# Rattus norvegicus Scml2 Scm polycomb group protein like 2

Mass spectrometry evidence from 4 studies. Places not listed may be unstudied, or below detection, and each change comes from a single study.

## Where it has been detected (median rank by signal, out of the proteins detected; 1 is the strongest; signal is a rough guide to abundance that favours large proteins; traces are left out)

spermatocytes [rank 1200 of 4300 (1 study)]
spermatids [rank 1300 of 4200 (1 study)]
Sertoli cells [rank 1500 of 4400 (1 study)]
testis [rank 1900 of 4400 (2 studies, 1700 to 2200)]
lung [rank 2900 of 5100 (1 study)]
kidney [rank 3500 of 5100 (1 study)]
heart primordium [rank 4300 of 7200 (1 study)]

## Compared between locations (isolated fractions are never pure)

testis vs kidney, in Rattus norvegicus: 3.5-fold higher (n=4)